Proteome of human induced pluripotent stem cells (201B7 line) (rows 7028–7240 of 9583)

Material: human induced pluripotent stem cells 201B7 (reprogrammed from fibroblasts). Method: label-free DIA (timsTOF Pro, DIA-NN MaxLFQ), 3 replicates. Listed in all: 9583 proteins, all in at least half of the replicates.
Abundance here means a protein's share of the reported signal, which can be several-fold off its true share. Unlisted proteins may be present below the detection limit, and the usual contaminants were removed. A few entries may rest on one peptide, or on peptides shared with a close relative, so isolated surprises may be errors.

Rank,Symbol,Name,Amount (ppm),Found in
7028,ADAM9,Disintegrin and metalloproteinase domain-containing protein 9,12,3/3
7029,SELENOS,Selenoprotein S,12,3/3
7030,EHHADH,Peroxisomal bifunctional enzyme,12,3/3
7031,TMEM134,Transmembrane protein 134,12,3/3
7032,ALDH3B1,Aldehyde dehydrogenase family 3 member B1,12,3/3
7033,CPLANE1,Ciliogenesis and planar polarity effector 1,12,2/3
7034,FAM83H,Protein FAM83H,12,3/3
7035,PPFIBP2,Liprin-beta-2,12,3/3
7036,RNF115,E3 ubiquitin-protein ligase RNF115,12,3/3
7037,DBF4,Protein DBF4 homolog A,12,3/3
7038,PABIR2,PABIR family member 2,12,3/3
7039,SLC43A2,Large neutral amino acids transporter small subunit 4,12,3/3
7040,SERINC5,Serine incorporator 5,12,3/3
7041,TMUB2,Transmembrane and ubiquitin-like domain-containing protein 2,12,3/3
7042,PCDH18,Protocadherin-18,12,3/3
7043,CENATAC,Centrosomal AT-AC splicing factor,12,3/3
7044,EPHA2,Ephrin type-A receptor 2,12,3/3
7045,SLX4,Structure-specific endonuclease subunit SLX4,12,3/3
7046,CHPT1,Cholinephosphotransferase 1,12,3/3
7047,CATSPERG,Cation channel sperm-associated auxiliary subunit gamma,12,3/3
7048,RC3H1,Roquin-1,12,3/3
7049,SPATA20,Spermatogenesis-associated protein 20,12,3/3
7050,NATD1,Protein NATD1,12,3/3
7051,CBX4,E3 SUMO-protein ligase CBX4,12,3/3
7052,GRAMD1B,Protein Aster-B,12,3/3
7053,PGAP2,Acyltransferase PGAP2,12,3/3
7054,P4HTM,Transmembrane prolyl 4-hydroxylase,12,3/3
7055,TMEM263,Transmembrane protein 263,12,3/3
7056,KIAA1549,UPF0606 protein KIAA1549,12,3/3
7057,PATJ,InaD-like protein,12,3/3
7058,ELMO3,Engulfment and cell motility protein 3,12,3/3
7059,REST,RE1-silencing transcription factor,12,3/3
7060,MVB12B,Multivesicular body subunit 12B,12,3/3
7061,B3GLCT,"Beta-1,3-glucosyltransferase",12,3/3
7062,TADA2B,Transcriptional adapter 2-beta,12,3/3
7063,GDPD2,Glycerophosphoinositol inositolphosphodiesterase GDPD2,12,3/3
7064,RAD51B,DNA repair protein RAD51 homolog 2,12,3/3
7065,SLC20A1,Sodium-dependent phosphate transporter 1,12,3/3
7066,H6PD,GDH/6PGL endoplasmic bifunctional protein,12,3/3
7067,ABCD1,ATP-binding cassette sub-family D member 1,12,3/3
7068,AP4E1,AP-4 complex subunit epsilon-1,12,3/3
7069,HMCN1,Hemicentin-1,12,3/3
7070,DTNB,Dystrobrevin beta,12,3/3
7071,ZNF813,Zinc finger protein 813,12,3/3
7072,ALKBH3,Alpha-ketoglutarate-dependent dioxygenase alkB homolog 3,12,3/3
7073,ALKBH2,DNA oxidative demethylase ALKBH2,12,3/3
7074,SPRYD7,SPRY domain-containing protein 7,12,3/3
7075,ZBTB40,Zinc finger and BTB domain-containing protein 40,12,3/3
7076,STAM2,Signal transducing adapter molecule 2,12,3/3
7077,SAR1B,Small COPII coat GTPase SAR1B,12,3/3
7078,PBX2,Pre-B-cell leukemia transcription factor 2,12,3/3
7079,PDZRN3,E3 ubiquitin-protein ligase PDZRN3,12,3/3
7080,UPRT,Uracil phosphoribosyltransferase homolog,12,3/3
7081,RAVER2,Ribonucleoprotein PTB-binding 2,12,2/3
7082,TMEM50A,Transmembrane protein 50A,12,3/3
7083,SIAH1,E3 ubiquitin-protein ligase SIAH1,12,3/3
7084,SIX5,Homeobox protein SIX5,12,3/3
7085,ZNF594,Zinc finger protein 594,12,3/3
7086,TMEM132E,Transmembrane protein 132E,12,3/3
7087,UBXN2B,UBX domain-containing protein 2B,12,3/3
7088,C6orf89,Bombesin receptor-activated protein C6orf89,12,3/3
7089,ZCCHC10,Zinc finger CCHC domain-containing protein 10,12,3/3
7090,NBAS,NBAS subunit of NRZ tethering complex,12,3/3
7091,RGL2,Ral guanine nucleotide dissociation stimulator-like 2,12,3/3
7092,ZSWIM8,Zinc finger SWIM domain-containing protein 8,12,3/3
7093,MYO5B,Unconventional myosin-Vb,12,3/3
7094,NPR2,Atrial natriuretic peptide receptor 2,12,3/3
7095,STX2,Syntaxin-2,12,3/3
7096,POMGNT1,"Protein O-linked-mannose beta-1,2-N-acetylglucosaminyltransferase 1",12,3/3
7097,FAM110A,Protein FAM110A,12,3/3
7098,GABRA3,Gamma-aminobutyric acid receptor subunit alpha-3,12,3/3
7099,CEP68,Centrosomal protein of 68 kDa,12,3/3
7100,PRKRIP1,PRKR-interacting protein 1,12,3/3
7101,ETFDH,"Electron transfer flavoprotein-ubiquinone oxidoreductase, mitochondrial",12,3/3
7102,GTF2H1,General transcription factor IIH subunit 1,12,3/3
7103,DIXDC1,Dixin,12,3/3
7104,USP54,Ubiquitin carboxyl-terminal hydrolase 54,12,3/3
7105,OVCH1,Ovochymase-1,12,2/3
7106,SLAIN1,SLAIN motif-containing protein 1,12,3/3
7107,ABCC4,ATP-binding cassette sub-family C member 4,12,3/3
7108,DAB1,Disabled homolog 1,12,3/3
7109,TRIM14,Tripartite motif-containing protein 14,12,3/3
7110,DYNLT3,Dynein light chain Tctex-type 3,12,3/3
7111,ECHDC3,"Enoyl-CoA hydratase domain-containing protein 3, mitochondrial",12,3/3
7112,NPRL3,GATOR1 complex protein NPRL3,12,3/3
7113,OTULINL,Inactive ubiquitin thioesterase OTULINL,12,3/3
7114,NGFR,Tumor necrosis factor receptor superfamily member 16,12,3/3
7115,ARHGEF26,Rho guanine nucleotide exchange factor 26,12,3/3
7116,VPS28,Vacuolar protein sorting-associated protein 28 homolog,12,3/3
7117,CD46,Membrane cofactor protein,12,3/3
7118,LRCH2,Leucine-rich repeat and calponin homology domain-containing protein 2,12,3/3
7119,SASS6,Spindle assembly abnormal protein 6 homolog,12,3/3
7120,NFATC4,"Nuclear factor of activated T-cells, cytoplasmic 4",12,3/3
7121,ULK3,Serine/threonine-protein kinase ULK3,12,3/3
7122,SLC12A4,Solute carrier family 12 member 4,12,3/3
7123,GRIP1,Glutamate receptor-interacting protein 1,12,3/3
7124,SLC30A6,Zinc transporter 6,12,2/3
7125,PAK3,Serine/threonine-protein kinase PAK 3,12,3/3
7126,MRFAP1L2,MORF4 family associated protein 1 like 2,12,3/3
7127,VAMP2,Vesicle-associated membrane protein 2,12,3/3
7128,SPAG17,Sperm-associated antigen 17,12,3/3
7129,CD163L1,Scavenger receptor cysteine-rich type 1 protein M160,12,2/3
7130,KIF7,Kinesin-like protein KIF7,12,3/3
7131,OGDHL,"2-oxoglutarate dehydrogenase-like, mitochondrial",12,3/3
7132,APC,Adenomatous polyposis coli protein,12,3/3
7133,FZD5,Frizzled-5,12,3/3
7134,LTBP1,Latent-transforming growth factor beta-binding protein 1,12,3/3
7135,ARHGAP44,Rho GTPase-activating protein 44,12,3/3
7136,NEFM,Neurofilament medium polypeptide,12,3/3
7137,SERPINB7,Serpin B7,12,3/3
7138,MYBPC3,"Myosin-binding protein C, cardiac-type",12,3/3
7139,GGACT,Gamma-glutamylaminecyclotransferase,12,3/3
7140,SPIN4,Spindlin-4,12,3/3
7141,ABHD5,1-acylglycerol-3-phosphate O-acyltransferase ABHD5,12,3/3
7142,ELAC1,Zinc phosphodiesterase ELAC protein 1,12,3/3
7143,AK5,Adenylate kinase isoenzyme 5,12,3/3
7144,CHPF2,Chondroitin sulfate glucuronyltransferase,12,3/3
7145,TWSG1,Twisted gastrulation protein homolog 1,12,3/3
7146,ABCB10,"ATP-binding cassette sub-family B member 10, mitochondrial",12,3/3
7147,SP4,Transcription factor Sp4,12,3/3
7148,TRIM46,Tripartite motif-containing protein 46,12,3/3
7149,PEAK3,Protein PEAK3,12,3/3
7150,FBXO9,F-box only protein 9,12,3/3
7151,HRC,Sarcoplasmic reticulum histidine-rich calcium-binding protein,12,3/3
7152,SLC25A40,Mitochondrial glutathione transporter SLC25A40,12,3/3
7153,NRDE2,Nuclear exosome regulator NRDE2,12,3/3
7154,SOX3,Transcription factor SOX-3,12,3/3
7155,TBRG1,Transforming growth factor beta regulator 1,12,3/3
7156,RXRB,Retinoic acid receptor RXR-beta,12,3/3
7157,CFLAR,CASP8 and FADD-like apoptosis regulator,12,3/3
7158,SLC9A8,Sodium/hydrogen exchanger 8,12,3/3
7159,PBX1,Pre-B-cell leukemia transcription factor 1,12,3/3
7160,DGUOK,"Deoxyguanosine kinase, mitochondrial",11,3/3
7161,INTS6L,Integrator complex subunit 6-like,11,3/3
7162,TCP11L1,T-complex protein 11-like protein 1,11,3/3
7163,ERN2,Serine/threonine-protein kinase/endoribonuclease IRE2,11,3/3
7164,TATDN2,3'-5' RNA nuclease TATDN2,11,3/3
7165,EFNB3,Ephrin-B3,11,3/3
7166,CEP20,Centrosomal protein 20,11,3/3
7167,EML2,Echinoderm microtubule-associated protein-like 2,11,3/3
7168,DOLK,Dolichol kinase,11,3/3
7169,NSMAF,Protein FAN,11,3/3
7170,SLC35C1,GDP-fucose transporter 1,11,3/3
7171,C7orf25,UPF0415 protein C7orf25,11,3/3
7172,INO80D,INO80 complex subunit D,11,3/3
7173,METTL25,Probable methyltransferase-like protein 25,11,3/3
7174,TBC1D20,TBC1 domain family member 20,11,3/3
7175,ELK1,ETS domain-containing protein Elk-1,11,3/3
7176,QNG1,Queuosine 5'-phosphate N-glycosylase/hydrolase,11,3/3
7177,POC1A,POC1 centriolar protein homolog A,11,3/3
7178,GUK1,Guanylate kinase,11,3/3
7179,CRIPT,Cysteine-rich PDZ-binding protein,11,3/3
7180,TXNL4B,Thioredoxin-like protein 4B,11,3/3
7181,MIDEAS,Mitotic deacetylase-associated SANT domain protein,11,3/3
7182,YIF1B,Protein YIF1B,11,3/3
7183,ERO1B,ERO1-like protein beta,11,3/3
7184,PEX11G,Peroxisomal membrane protein 11C,11,3/3
7185,MIER3,Mesoderm induction early response protein 3,11,3/3
7186,KBTBD11,Kelch repeat and BTB domain-containing protein 11,11,3/3
7187,TSPAN14,Tetraspanin-14,11,3/3
7188,KLHL13,Kelch-like protein 13,11,3/3
7189,WDSUB1,"WD repeat, SAM and U-box domain-containing protein 1",11,3/3
7190,ERCC8,DNA excision repair protein ERCC-8,11,3/3
7191,CEP350,Centrosome-associated protein 350,11,3/3
7192,TADA2A,Transcriptional adapter 2-alpha,11,3/3
7193,APH1A,Gamma-secretase subunit APH-1A,11,3/3
7194,VASH2,Tubulinyl-Tyr carboxypeptidase 2,11,3/3
7195,CENPI,Centromere protein I,11,3/3
7196,SLC35A5,UDP-sugar transporter protein SLC35A5,11,3/3
7197,EP400P1,Putative EP400-like protein,11,3/3
7198,ZC3H10,Zinc finger CCCH domain-containing protein 10,11,3/3
7199,PDE4DIP,Myomegalin,11,3/3
7200,HPS5,BLOC-2 complex member HPS5,11,3/3
7201,FGD1,"FYVE, RhoGEF and PH domain-containing protein 1",11,3/3
7202,SLC2A10,"Solute carrier family 2, facilitated glucose transporter member 10",11,3/3
7203,MAPDA,N6-Methyl-AMP deaminase,11,3/3
7204,EPS8L3,Epidermal growth factor receptor kinase substrate 8-like protein 3,11,3/3
7205,HMBOX1,Homeobox-containing protein 1,11,3/3
7206,RCAN3,Calcipressin-3,11,3/3
7207,MAPK8IP3,C-Jun-amino-terminal kinase-interacting protein 3,11,3/3
7208,GSTM3,Glutathione S-transferase Mu 3,11,3/3
7209,ACVR1B,Activin receptor type-1B,11,3/3
7210,NEK7,Serine/threonine-protein kinase Nek7,11,3/3
7211,DGCR6L,Protein DGCR6L,11,3/3
7212,UBL3,Ubiquitin-like protein 3,11,3/3
7213,PARP16,Protein mono-ADP-ribosyltransferase PARP16,11,3/3
7214,TRIM33,E3 ubiquitin-protein ligase TRIM33,11,3/3
7215,TYSND1,Peroxisomal leader peptide-processing protease,11,3/3
7216,BRPF3,Bromodomain and PHD finger-containing protein 3,11,3/3
7217,TOX3,TOX high mobility group box family member 3,11,3/3
7218,CLEC2A,C-type lectin domain family 2 member A,11,2/3
7219,MYO15A,Unconventional myosin-XV,11,3/3
7220,NF2,Merlin,11,3/3
7221,CDC42BPG,Serine/threonine-protein kinase MRCK gamma,11,3/3
7222,PPM1J,Protein phosphatase 1J,11,3/3
7223,FERRY3,Ferry endosomal RAB5 effector complex subunit 3,11,3/3
7224,IP6K2,Inositol hexakisphosphate kinase 2,11,3/3
7225,SMAP2,Stromal membrane-associated protein 2,11,3/3
7226,KCNN2,Small conductance calcium-activated potassium channel protein 2,11,3/3
7227,NCOA7,Nuclear receptor coactivator 7,11,3/3
7228,STC2,Stanniocalcin-2,11,3/3
7229,ZDHHC7,Palmitoyltransferase ZDHHC7,11,3/3
7230,ENKD1,Enkurin domain-containing protein 1,11,3/3
7231,DDR2,Discoidin domain-containing receptor 2,11,3/3
7232,ITGA3,Integrin alpha-3,11,3/3
7233,TTPAL,Alpha-tocopherol transfer protein-like,11,3/3
7234,GTF3C6,General transcription factor 3C polypeptide 6,11,3/3
7235,CTDSP1,Carboxy-terminal domain RNA polymerase II polypeptide A small phosphatase 1,11,3/3
7236,LPIN2,Phosphatidate phosphatase LPIN2,11,3/3
7237,CDK10,Cyclin-dependent kinase 10,11,3/3
7238,BEX3,Protein BEX3,11,3/3
7239,CCND2,G1/S-specific cyclin-D2,11,3/3
7240,CCNT1,Cyclin-T1,11,3/3